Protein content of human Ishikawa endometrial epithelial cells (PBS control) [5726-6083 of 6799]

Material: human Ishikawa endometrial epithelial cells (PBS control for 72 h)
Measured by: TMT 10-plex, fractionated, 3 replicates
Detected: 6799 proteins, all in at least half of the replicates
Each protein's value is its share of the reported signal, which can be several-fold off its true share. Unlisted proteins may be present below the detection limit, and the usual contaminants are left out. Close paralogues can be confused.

5726. ZNF740 (Zinc finger protein 740) | 4.1 ppm
5727. DTX3 (Probable E3 ubiquitin-protein ligase DTX3) | 4.1 ppm
5728. UTP11 (Probable U3 small nucleolar RNA-associated protein 11) | 4.1 ppm
5729. EVL (Ena/VASP-like protein) | 4.1 ppm
5730. CXCR4 (C-X-C chemokine receptor type 4) | 4.1 ppm
5731. MRPS21 (Small ribosomal subunit protein bS21m) | 4.1 ppm
5732. ZSWIM9 (Uncharacterized protein ZSWIM9) | 4.1 ppm
5733. SCFD2 (Sec1 family domain-containing protein 2) | 4.1 ppm
5734. HSP90AB3P (Putative heat shock protein HSP 90-beta-3) | 4.1 ppm
5735. SEC14L2 (SEC14-like protein 2) | 4.1 ppm
5736. SNX11 (Sorting nexin-11) | 4.1 ppm
5737. ADAM17 (Disintegrin and metalloproteinase domain-containing protein 17) | 4 ppm
5738. FHIP2B (FHF complex subunit HOOK-interacting protein 2B) | 4 ppm
5739. KIAA1671 (Uncharacterized protein KIAA1671) | 4 ppm
5740. CEPT1 (Choline/ethanolaminephosphotransferase 1) | 4 ppm
5741. NOP9 (Nucleolar protein 9) | 4 ppm
5742. UQCRH (Cytochrome b-c1 complex subunit 6, mitochondrial) | 4 ppm
5743. TYW5 (tRNA wybutosine-synthesizing protein 5) | 4 ppm
5744. MCUB (Calcium uniporter regulatory subunit MCUb, mitochondrial) | 4 ppm
5745. CDC34 (Ubiquitin-conjugating enzyme E2 R1) | 4 ppm
5746. TXNDC11 (Thioredoxin domain-containing protein 11) | 4 ppm
5747. CHSY1 (Chondroitin sulfate synthase 1) | 4 ppm
5748. FBN1 (Fibrillin-1) | 4 ppm
5749. CAAP1 (Caspase activity and apoptosis inhibitor 1) | 4 ppm
5750. ANKRD54 (Ankyrin repeat domain-containing protein 54) | 4 ppm
5751. SGO2 (Shugoshin 2) | 4 ppm
5752. SRSF8 (Serine/arginine-rich splicing factor 8) | 4 ppm
5753. TEPSIN (AP-4 complex accessory subunit Tepsin) | 4 ppm
5754. BSPRY (B box and SPRY domain-containing protein) | 4 ppm
5755. DYNC2H1 (Cytoplasmic dynein 2 heavy chain 1) | 4 ppm
5756. CENPH (Centromere protein H) | 4 ppm
5757. ATN1 (Atrophin-1) | 4 ppm
5758. PDE6D (Retinal rod rhodopsin-sensitive cGMP 3',5'-cyclic phosphodiesterase subunit delta) | 4 ppm
5759. CEP44 (Centrosomal protein of 44 kDa) | 4 ppm
5760. CCNYL1 (Cyclin-Y-like protein 1) | 3.9 ppm
5761. SIAH1 (E3 ubiquitin-protein ligase SIAH1) | 3.9 ppm
5762. NPAS3 (Neuronal PAS domain-containing protein 3) | 3.9 ppm
5763. FUT8 (Alpha-(1,6)-fucosyltransferase) | 3.9 ppm
5764. INPP5K (Inositol polyphosphate 5-phosphatase K) | 3.9 ppm
5765. RFX3 (Transcription factor RFX3) | 3.9 ppm
5766. RAB6D (Ras-related protein Rab-6D) | 3.9 ppm
5767. MRNIP (MRN complex-interacting protein) | 3.9 ppm
5768. VPS13B (Intermembrane lipid transfer protein VPS13B) | 3.9 ppm
5769. KIF5C (Kinesin heavy chain isoform 5C) | 3.9 ppm
5770. DYM (Dymeclin) | 3.9 ppm
5771. ZNHIT1 (Zinc finger HIT domain-containing protein 1) | 3.9 ppm
5772. IAH1 (Isoamyl acetate-hydrolyzing esterase 1 homolog) | 3.9 ppm
5773. SRC (Proto-oncogene tyrosine-protein kinase Src) | 3.9 ppm
5774. HOMER3 (Homer protein homolog 3) | 3.9 ppm
5775. B4GALT7 (Beta-1,4-galactosyltransferase 7) | 3.9 ppm
5776. CAVIN1 (Caveolae-associated protein 1) | 3.9 ppm
5777. CCNK (Cyclin-K) | 3.9 ppm
5778. CTU2 (Cytoplasmic tRNA 2-thiolation protein 2) | 3.9 ppm
5779. ANAPC5 (Anaphase-promoting complex subunit 5) | 3.9 ppm
5780. UBL7 (Ubiquitin-like protein 7) | 3.9 ppm
5781. ARL14EP (ARL14 effector protein) | 3.9 ppm
5782. CCDC97 (Coiled-coil domain-containing protein 97) | 3.9 ppm
5783. RUSC1 (AP-4 complex accessory subunit RUSC1) | 3.8 ppm
5784. IMP3 (U3 small nucleolar ribonucleoprotein protein IMP3) | 3.8 ppm
5785. FNBP1 (Formin-binding protein 1) | 3.8 ppm
5786. TMEM106B (Transmembrane protein 106B) | 3.8 ppm
5787. GAN (Gigaxonin) | 3.8 ppm
5788. MOCS1 (Molybdenum cofactor biosynthesis protein 1) | 3.8 ppm
5789. FBXO28 (F-box only protein 28) | 3.8 ppm
5790. CHPF (Chondroitin sulfate synthase 2) | 3.8 ppm
5791. NSUN5P2 (Putative methyltransferase NSUN5C) | 3.8 ppm
5792. OXSM (3-oxoacyl-[acyl-carrier-protein] synthase, mitochondrial) | 3.8 ppm
5793. SLC47A1 (Multidrug and toxin extrusion protein 1) | 3.8 ppm
5794. CFAP410 (Cilia- and flagella-associated protein 410) | 3.8 ppm
5795. ARRB1 (Beta-arrestin-1) | 3.8 ppm
5796. REEP6 (Receptor expression-enhancing protein 6) | 3.8 ppm
5797. TMUB2 (Transmembrane and ubiquitin-like domain-containing protein 2) | 3.8 ppm
5798. KDM5C (Lysine-specific demethylase 5C) | 3.8 ppm
5799. MTFP1 (Mitochondrial fission process protein 1) | 3.8 ppm
5800. NR3C1 (Glucocorticoid receptor) | 3.8 ppm
5801. ABRAXAS2 (BRISC complex subunit Abraxas 2) | 3.8 ppm
5802. DDX11L8 (Putative ATP-dependent DNA helicase DDX11-like protein 8) | 3.7 ppm
5803. DCUN1D3 (DCN1-like protein 3) | 3.7 ppm
5804. NAT14 (Probable N-acetyltransferase 14) | 3.7 ppm
5805. PRXL2B (Prostamide/prostaglandin F synthase) | 3.7 ppm
5806. ROBO1 (Roundabout homolog 1) | 3.7 ppm
5807. RPAP1 (RNA polymerase II-associated protein 1) | 3.7 ppm
5808. PNPLA6 (Patatin-like phospholipase domain-containing protein 6) | 3.7 ppm
5809. ORC1 (Origin recognition complex subunit 1) | 3.7 ppm
5810. COA5 (Cytochrome c oxidase assembly factor 5) | 3.7 ppm
5811. ZNF644 (Zinc finger protein 644) | 3.7 ppm
5812. CLIP2 (CAP-Gly domain-containing linker protein 2) | 3.7 ppm
5813. GAB1 (GRB2-associated-binding protein 1) | 3.7 ppm
5814. CAPN6 (Calpain-6) | 3.7 ppm
5815. SOX5 (Transcription factor SOX-5) | 3.7 ppm
5816. L3MBTL3 (Lethal(3)malignant brain tumor-like protein 3) | 3.7 ppm
5817. TPGS1 (Tubulin polyglutamylase complex subunit 1) | 3.7 ppm
5818. PPIL3 (Peptidyl-prolyl cis-trans isomerase-like 3) | 3.7 ppm
5819. PCNT (Pericentrin) | 3.7 ppm
5820. HDAC7 (Histone deacetylase 7) | 3.7 ppm
5821. PGM5 (Phosphoglucomutase-like protein 5) | 3.7 ppm
5822. AP4B1 (AP-4 complex subunit beta-1) | 3.6 ppm
5823. ZNF672 (Zinc finger protein 672) | 3.6 ppm
5824. MTMR7 (Phosphatidylinositol-3-phosphate phosphatase MTMR7) | 3.6 ppm
5825. TMEM160 (Transmembrane protein 160) | 3.6 ppm
5826. SIK3 (Serine/threonine-protein kinase SIK3) | 3.6 ppm
5827. GOLGA8R (Golgin subfamily A member 8R) | 3.6 ppm
5828. SERINC5 (Serine incorporator 5) | 3.6 ppm
5829. MEGF9 (Multiple epidermal growth factor-like domains protein 9) | 3.6 ppm
5830. SPPL2B (Signal peptide peptidase-like 2B) | 3.6 ppm
5831. HAUS1 (HAUS augmin-like complex subunit 1) | 3.6 ppm
5832. COL4A2 (Collagen alpha-2(IV) chain) | 3.6 ppm
5833. C1orf43 (Protein C1orf43) | 3.6 ppm
5834. PLEKHA4 (Pleckstrin homology domain-containing family A member 4) | 3.6 ppm
5835. IFT88 (Intraflagellar transport protein 88 homolog) | 3.6 ppm
5836. OGFOD2 (2-oxoglutarate and iron-dependent oxygenase domain-containing protein 2) | 3.6 ppm
5837. PLXND1 (Plexin-D1) | 3.6 ppm
5838. AP5Z1 (AP-5 complex subunit zeta-1) | 3.6 ppm
5839. HSP90AA4P (Putative heat shock protein HSP 90-alpha A4) | 3.6 ppm
5840. ZNF219 (Zinc finger protein 219) | 3.6 ppm
5841. ZNF654 (Zinc finger protein 654) | 3.6 ppm
5842. USP42 (Ubiquitin carboxyl-terminal hydrolase 42) | 3.6 ppm
5843. ABCC5 (ATP-binding cassette sub-family C member 5) | 3.6 ppm
5844. MTRF1 (Peptide chain release factor 1, mitochondrial) | 3.6 ppm
5845. RAD9A (Cell cycle checkpoint control protein RAD9A) | 3.6 ppm
5846. NDUFAF1 (Complex I intermediate-associated protein 30, mitochondrial) | 3.5 ppm
5847. ARL4C (ADP-ribosylation factor-like protein 4C) | 3.5 ppm
5848. PPP1R14B (Protein phosphatase 1 regulatory subunit 14B) | 3.5 ppm
5849. FADS3 (Fatty acid desaturase 3) | 3.5 ppm
5850. RAB39B (Ras-related protein Rab-39B) | 3.5 ppm
5851. PSMB10 (Proteasome subunit beta type-10) | 3.5 ppm
5852. ABCA2 (ATP-binding cassette sub-family A member 2) | 3.5 ppm
5853. STARD7 (StAR-related lipid transfer protein 7, mitochondrial) | 3.5 ppm
5854. GLRX5 (Glutaredoxin-related protein 5, mitochondrial) | 3.5 ppm
5855. WIPF1 (WAS/WASL-interacting protein family member 1) | 3.5 ppm
5856. DOHH (Deoxyhypusine hydroxylase) | 3.5 ppm
5857. COLGALT2 (Procollagen galactosyltransferase 2) | 3.5 ppm
5858. TTC33 (Tetratricopeptide repeat protein 33) | 3.5 ppm
5859. CD82 (CD82 antigen) | 3.5 ppm
5860. ZFAND3 (AN1-type zinc finger protein 3) | 3.5 ppm
5861. CYP4V2 (Cytochrome P450 4V2) | 3.5 ppm
5862. RBL2 (Retinoblastoma-like protein 2) | 3.5 ppm
5863. PEX1 (Peroxisomal ATPase PEX1) | 3.5 ppm
5864. TMEM208 (Transmembrane protein 208) | 3.5 ppm
5865. SYN1 (Synapsin-1) | 3.5 ppm
5866. FAM117B (Protein FAM117B) | 3.5 ppm
5867. DEPDC7 (DEP domain-containing protein 7) | 3.5 ppm
5868. GALT (Galactose-1-phosphate uridylyltransferase) | 3.5 ppm
5869. YRDC (Threonylcarbamoyl-AMP synthase) | 3.5 ppm
5870. TXNDC16 (Thioredoxin domain-containing protein 16) | 3.4 ppm
5871. PPP1R12B (Protein phosphatase 1 regulatory subunit 12B) | 3.4 ppm
5872. RNF41 (E3 ubiquitin-protein ligase NRDP1) | 3.4 ppm
5873. KMT5A (N-lysine methyltransferase KMT5A) | 3.4 ppm
5874. RLIM (E3 ubiquitin-protein ligase RLIM) | 3.4 ppm
5875. GNA12 (Guanine nucleotide-binding protein subunit alpha-12) | 3.4 ppm
5876. ABLIM1 (Actin-binding LIM protein 1) | 3.4 ppm
5877. TNRC6B (Trinucleotide repeat-containing gene 6B protein) | 3.4 ppm
5878. NUDT10 (Diphosphoinositol polyphosphate phosphohydrolase 3-alpha) | 3.4 ppm
5879. PTPN3 (Tyrosine-protein phosphatase non-receptor type 3) | 3.4 ppm
5880. SH3BP5L (SH3 domain-binding protein 5-like) | 3.4 ppm
5881. CTDSPL (CTD small phosphatase-like protein) | 3.4 ppm
5882. SLC30A7 (Zinc transporter 7) | 3.4 ppm
5883. WDR59 (GATOR2 complex protein WDR59) | 3.4 ppm
5884. CERCAM (Inactive glycosyltransferase 25 family member 3) | 3.4 ppm
5885. PEX2 (Peroxisome biogenesis factor 2) | 3.4 ppm
5886. FAM171A1 (Protein FAM171A1) | 3.4 ppm
5887. B3GLCT (Beta-1,3-glucosyltransferase) | 3.4 ppm
5888. GNPTG (N-acetylglucosamine-1-phosphotransferase subunit gamma) | 3.4 ppm
5889. PSRC1 (Proline/serine-rich coiled-coil protein 1) | 3.3 ppm
5890. SORBS2 (Sorbin and SH3 domain-containing protein 2) | 3.3 ppm
5891. MAP4K2 (Mitogen-activated protein kinase kinase kinase kinase 2) | 3.3 ppm
5892. OVCA2 (Esterase OVCA2) | 3.3 ppm
5893. PITPNM1 (Membrane-associated phosphatidylinositol transfer protein 1) | 3.3 ppm
5894. ITPKA (Inositol-trisphosphate 3-kinase A) | 3.3 ppm
5895. DHDDS (Dehydrodolichyl diphosphate synthase complex subunit DHDDS) | 3.3 ppm
5896. RBM4B (RNA-binding protein 4B) | 3.3 ppm
5897. GUSB (Beta-glucuronidase) | 3.3 ppm
5898. CPQ (Carboxypeptidase Q) | 3.3 ppm
5899. HSD11B2 (11-beta-hydroxysteroid dehydrogenase type 2) | 3.3 ppm
5900. MORC4 (MORC family CW-type zinc finger protein 4) | 3.3 ppm
5901. CCDC106 (Coiled-coil domain-containing protein 106) | 3.3 ppm
5902. WWC3 (Protein WWC3) | 3.3 ppm
5903. MAN1A1 (Mannosyl-oligosaccharide 1,2-alpha-mannosidase IA) | 3.3 ppm
5904. ARHGAP19 (Rho GTPase-activating protein 19) | 3.3 ppm
5905. BMP1 (Bone morphogenetic protein 1) | 3.3 ppm
5906. MEIS1 (Homeobox protein Meis1) | 3.3 ppm
5907. TRPS1 (Zinc finger transcription factor Trps1) | 3.3 ppm
5908. FRS2 (Fibroblast growth factor receptor substrate 2) | 3.3 ppm
5909. SPATA20 (Spermatogenesis-associated protein 20) | 3.3 ppm
5910. YIF1B (Protein YIF1B) | 3.3 ppm
5911. SCAPER (S phase cyclin A-associated protein in the endoplasmic reticulum) | 3.3 ppm
5912. RMND5A (E3 ubiquitin-protein transferase RMND5A) | 3.3 ppm
5913. AK6 (Adenylate kinase isoenzyme 6) | 3.3 ppm
5914. DOP1A (Protein DOP1A) | 3.3 ppm
5915. EPC1 (Enhancer of polycomb homolog 1) | 3.3 ppm
5916. SAP30 (Histone deacetylase complex subunit SAP30) | 3.3 ppm
5917. KANSL1 (KAT8 regulatory NSL complex subunit 1) | 3.3 ppm
5918. ARAP3 (Arf-GAP with Rho-GAP domain, ANK repeat and PH domain-containing protein 3) | 3.2 ppm
5919. MEF2D (Myocyte-specific enhancer factor 2D) | 3.2 ppm
5920. POLR1D (DNA-directed RNA polymerases I and III subunit RPAC2) | 3.2 ppm
5921. MFAP3 (Microfibril-associated glycoprotein 3) | 3.2 ppm
5922. MAN1A2 (Mannosyl-oligosaccharide 1,2-alpha-mannosidase IB) | 3.2 ppm
5923. ADGRL2 (Adhesion G protein-coupled receptor L2) | 3.2 ppm
5924. ABHD2 (Monoacylglycerol lipase ABHD2) | 3.2 ppm
5925. RTN2 (Reticulon-2) | 3.2 ppm
5926. CSTF2 (Cleavage stimulation factor subunit 2) | 3.2 ppm
5927. ISY1 (Pre-mRNA-splicing factor ISY1 homolog) | 3.2 ppm
5928. CSNK1E (Casein kinase I isoform epsilon) | 3.2 ppm
5929. CPM (Carboxypeptidase M) | 3.2 ppm
5930. TMEM181 (Transmembrane protein 181) | 3.2 ppm
5931. RAB38 (Ras-related protein Rab-38) | 3.2 ppm
5932. NIT1 (Deaminated glutathione amidase) | 3.2 ppm
5933. DTWD2 (tRNA-uridine aminocarboxypropyltransferase 2) | 3.2 ppm
5934. SULT1C2 (Sulfotransferase 1C2) | 3.2 ppm
5935. MORC3 (MORC family CW-type zinc finger protein 3) | 3.2 ppm
5936. MSANTD2 (Myb/SANT-like DNA-binding domain-containing protein 2) | 3.2 ppm
5937. FAIM (Fas apoptotic inhibitory molecule 1) | 3.2 ppm
5938. NDUFAF7 (Protein arginine methyltransferase NDUFAF7, mitochondrial) | 3.2 ppm
5939. LIN54 (Protein lin-54 homolog) | 3.2 ppm
5940. TUBGCP6 (Gamma-tubulin complex component 6) | 3.2 ppm
5941. GTPBP3 (5-taurinomethyluridine-[tRNA] synthase subunit GTPB3, mitochondrial) | 3.2 ppm
5942. BTG3 (Protein BTG3) | 3.1 ppm
5943. TIMM8B (Mitochondrial import inner membrane translocase subunit Tim8 B) | 3.1 ppm
5944. NAP1L2 (Nucleosome assembly protein 1-like 2) | 3.1 ppm
5945. IQSEC1 (IQ motif and SEC7 domain-containing protein 1) | 3.1 ppm
5946. PANK2 (Pantothenate kinase 2, mitochondrial) | 3.1 ppm
5947. HGH1 (Protein HGH1 homolog) | 3.1 ppm
5948. WDR83 (WD repeat domain-containing protein 83) | 3.1 ppm
5949. MYSM1 (Deubiquitinase MYSM1) | 3.1 ppm
5950. TWSG1 (Twisted gastrulation protein homolog 1) | 3.1 ppm
5951. ZFAND5 (AN1-type zinc finger protein 5) | 3.1 ppm
5952. SLC25A33 (Solute carrier family 25 member 33) | 3.1 ppm
5953. ULK3 (Serine/threonine-protein kinase ULK3) | 3.1 ppm
5954. FANCB (Fanconi anemia group B protein) | 3.1 ppm
5955. CTBS (Di-N-acetylchitobiase) | 3.1 ppm
5956. AGAP3 (Arf-GAP with GTPase, ANK repeat and PH domain-containing protein 3) | 3.1 ppm
5957. CNTN1 (Contactin-1) | 3.1 ppm
5958. CERS5 (Ceramide synthase 5) | 3.1 ppm
5959. UXS1 (UDP-glucuronic acid decarboxylase 1) | 3.1 ppm
5960. CUEDC1 (CUE domain-containing protein 1) | 3.1 ppm
5961. LRRC41 (Leucine-rich repeat-containing protein 41) | 3.1 ppm
5962. LIN7A (Protein lin-7 homolog A) | 3.1 ppm
5963. DXO (Decapping and exoribonuclease protein) | 3.1 ppm
5964. MARF1 (Meiosis regulator and mRNA stability factor 1) | 3.1 ppm
5965. FAM234B (Protein FAM234B) | 3.1 ppm
5966. ALAS1 (5-aminolevulinate synthase, non-specific, mitochondrial) | 3.1 ppm
5967. TANC2 (Protein TANC2) | 3.1 ppm
5968. LZTS1 (Leucine zipper putative tumor suppressor 1) | 3 ppm
5969. ASTE1 (Single-strand DNA endonuclease ASTE1) | 3 ppm
5970. ZNF787 (Zinc finger protein 787) | 3 ppm
5971. RASA1 (Ras GTPase-activating protein 1) | 3 ppm
5972. EXT2 (Exostosin-2) | 3 ppm
5973. SLC25A14 (Brain mitochondrial carrier protein 1) | 3 ppm
5974. MTFR1L (Mitochondrial fission regulator 1-like) | 3 ppm
5975. ZFP36L1 (mRNA decay activator protein ZFP36L1) | 3 ppm
5976. CRB3 (Protein crumbs homolog 3) | 3 ppm
5977. TRIM44 (Tripartite motif-containing protein 44) | 3 ppm
5978. TMEM30B (Cell cycle control protein 50B) | 3 ppm
5979. USP37 (Ubiquitin carboxyl-terminal hydrolase 37) | 3 ppm
5980. INTS8 (Integrator complex subunit 8) | 3 ppm
5981. AKAP1 (A-kinase anchor protein 1, mitochondrial) | 3 ppm
5982. POLI (DNA polymerase iota) | 3 ppm
5983. OSCP1 (Protein OSCP1) | 3 ppm
5984. KCTD14 (BTB/POZ domain-containing protein KCTD14) | 3 ppm
5985. GOLGA8O (Golgin subfamily A member 8O) | 3 ppm
5986. DCBLD1 (Discoidin, CUB and LCCL domain-containing protein 1) | 3 ppm
5987. FOLR1 (Folate receptor alpha) | 3 ppm
5988. N4BP3 (NEDD4-binding protein 3) | 3 ppm
5989. NFIX (Nuclear factor 1 X-type) | 3 ppm
5990. TAF9B (Transcription initiation factor TFIID subunit 9B) | 3 ppm
5991. PTPRG (Receptor-type tyrosine-protein phosphatase gamma) | 3 ppm
5992. DHRS11 (Dehydrogenase/reductase SDR family member 11) | 3 ppm
5993. MRM2 (rRNA methyltransferase 2, mitochondrial) | 3 ppm
5994. RTN1 (Reticulon-1) | 3 ppm
5995. MBTPS1 (Membrane-bound transcription factor site-1 protease) | 3 ppm
5996. MIB2 (E3 ubiquitin-protein ligase MIB2) | 3 ppm
5997. NPNT (Nephronectin) | 2.9 ppm
5998. NSMAF (Protein FAN) | 2.9 ppm
5999. BNIP3L (BCL2/adenovirus E1B 19 kDa protein-interacting protein 3-like) | 2.9 ppm
6000. RRAS (Ras-related protein R-Ras) | 2.9 ppm
6001. ATR (Serine/threonine-protein kinase ATR) | 2.9 ppm
6002. PNMA8A (Paraneoplastic antigen-like protein 8A) | 2.9 ppm
6003. LSM5 (U6 snRNA-associated Sm-like protein LSm5) | 2.9 ppm
6004. NUDT18 (8-oxo-dGDP phosphatase NUDT18) | 2.9 ppm
6005. SIAE (Sialate O-acetylesterase) | 2.9 ppm
6006. PIGX (GPI alpha-1,4-mannosyltransferase I, stabilizing subunit) | 2.9 ppm
6007. MIER2 (Mesoderm induction early response protein 2) | 2.9 ppm
6008. EGFL7 (Epidermal growth factor-like protein 7) | 2.9 ppm
6009. SERPINB9 (Serpin B9) | 2.9 ppm
6010. TNK1 (Non-receptor tyrosine-protein kinase TNK1) | 2.9 ppm
6011. ATAD5 (ATPase family AAA domain-containing protein 5) | 2.9 ppm
6012. EPHA3 (Ephrin type-A receptor 3) | 2.9 ppm
6013. SAV1 (Protein salvador homolog 1) | 2.9 ppm
6014. RPAP2 (Putative RNA polymerase II subunit B1 CTD phosphatase RPAP2) | 2.9 ppm
6015. PTGS2 (Prostaglandin G/H synthase 2) | 2.9 ppm
6016. CTDSP1 (Carboxy-terminal domain RNA polymerase II polypeptide A small phosphatase 1) | 2.9 ppm
6017. NOPCHAP1 (NOP protein chaperone 1) | 2.9 ppm
6018. ZBTB21 (Zinc finger and BTB domain-containing protein 21) | 2.9 ppm
6019. GNAO1 (Guanine nucleotide-binding protein G(o) subunit alpha) | 2.8 ppm
6020. SEPHS2 (Selenide, water dikinase 2) | 2.8 ppm
6021. NARF (Nuclear prelamin A recognition factor) | 2.8 ppm
6022. SERGEF (Secretion-regulating guanine nucleotide exchange factor) | 2.8 ppm
6023. EFNB3 (Ephrin-B3) | 2.8 ppm
6024. MAPDA (N6-Methyl-AMP deaminase) | 2.8 ppm
6025. CMC4 (Cx9C motif-containing protein 4) | 2.8 ppm
6026. CCDC102A (Coiled-coil domain-containing protein 102A) | 2.8 ppm
6027. CEP41 (Centrosomal protein of 41 kDa) | 2.8 ppm
6028. VPS54 (Vacuolar protein sorting-associated protein 54) | 2.8 ppm
6029. SCAP (Sterol regulatory element-binding protein cleavage-activating protein) | 2.8 ppm
6030. SREBF2 (Sterol regulatory element-binding protein 2) | 2.8 ppm
6031. EPHX4 (Epoxide hydrolase 4) | 2.8 ppm
6032. GPSM2 (G-protein-signaling modulator 2) | 2.8 ppm
6033. CCDC82 (Coiled-coil domain-containing protein 82) | 2.8 ppm
6034. ERFE (Erythroferrone) | 2.8 ppm
6035. RHOB (Rho-related GTP-binding protein RhoB) | 2.8 ppm
6036. SELENBP1 (Methanethiol oxidase) | 2.8 ppm
6037. NECTIN4 (Nectin-4) | 2.8 ppm
6038. KCTD6 (BTB/POZ domain-containing protein KCTD6) | 2.8 ppm
6039. SPRYD7 (SPRY domain-containing protein 7) | 2.8 ppm
6040. DEPDC5 (GATOR1 complex protein DEPDC5) | 2.8 ppm
6041. OSBPL1A (Oxysterol-binding protein-related protein 1) | 2.8 ppm
6042. FBXW2 (F-box/WD repeat-containing protein 2) | 2.8 ppm
6043. TEAD4 (Transcriptional enhancer factor TEF-3) | 2.8 ppm
6044. SPPL3 (Signal peptide peptidase-like 3) | 2.7 ppm
6045. DENND4B (DENN domain-containing protein 4B) | 2.7 ppm
6046. CFAP58 (Cilia- and flagella-associated protein 58) | 2.7 ppm
6047. BRD7 (Bromodomain-containing protein 7) | 2.7 ppm
6048. PARVB (Beta-parvin) | 2.7 ppm
6049. TMUB1 (Transmembrane and ubiquitin-like domain-containing protein 1) | 2.7 ppm
6050. PLEK2 (Pleckstrin-2) | 2.7 ppm
6051. AHNAK2 (Protein AHNAK2) | 2.7 ppm
6052. TRMT112 (Multifunctional methyltransferase subunit TRM112-like protein) | 2.7 ppm
6053. SNRNP35 (U11/U12 small nuclear ribonucleoprotein 35 kDa protein) | 2.7 ppm
6054. METTL17 (Ribosome assembly protein METTL17, mitochondrial) | 2.7 ppm
6055. AIG1 (Androgen-induced gene 1 protein) | 2.7 ppm
6056. TCP11L1 (T-complex protein 11-like protein 1) | 2.7 ppm
6057. AFTPH (Aftiphilin) | 2.7 ppm
6058. CNTLN (Centlein) | 2.7 ppm
6059. ZNF460 (Zinc finger protein 460) | 2.7 ppm
6060. PUSL1 (tRNA pseudouridine synthase-like 1) | 2.7 ppm
6061. PEX12 (Peroxisome assembly protein 12) | 2.7 ppm
6062. HPS3 (BLOC-2 complex member HPS3) | 2.7 ppm
6063. SH3BGRL2 (SH3 domain-binding glutamic acid-rich-like protein 2) | 2.7 ppm
6064. FAM177A1 (Protein FAM177A1) | 2.7 ppm
6065. RAD1 (Cell cycle checkpoint protein RAD1) | 2.6 ppm
6066. RPP25 (Ribonuclease P protein subunit p25) | 2.6 ppm
6067. MTERF3 (Transcription termination factor 3, mitochondrial) | 2.6 ppm
6068. MAP7D2 (MAP7 domain-containing protein 2) | 2.6 ppm
6069. STK11IP (Serine/threonine-protein kinase 11-interacting protein) | 2.6 ppm
6070. SLC27A1 (Long-chain fatty acid transport protein 1) | 2.6 ppm
6071. SGK3 (Serine/threonine-protein kinase Sgk3) | 2.6 ppm
6072. STC2 (Stanniocalcin-2) | 2.6 ppm
6073. IGFBP7 (Insulin-like growth factor-binding protein 7) | 2.6 ppm
6074. LRRC45 (Leucine-rich repeat-containing protein 45) | 2.6 ppm
6075. MASTL (Serine/threonine-protein kinase greatwall) | 2.6 ppm
6076. TDRP (Testis development-related protein) | 2.6 ppm
6077. C11orf54 (Ester hydrolase C11orf54) | 2.6 ppm
6078. HELB (DNA helicase B) | 2.6 ppm
6079. KAT6B (Histone acetyltransferase KAT6B) | 2.6 ppm
6080. TMEM51 (Transmembrane protein 51) | 2.6 ppm
6081. IFT25 (Intraflagellar transport protein 25 homolog) | 2.6 ppm
6082. PGBD3 (PiggyBac transposable element-derived protein 3) | 2.6 ppm
6083. UBR1 (E3 ubiquitin-protein ligase UBR1) | 2.6 ppm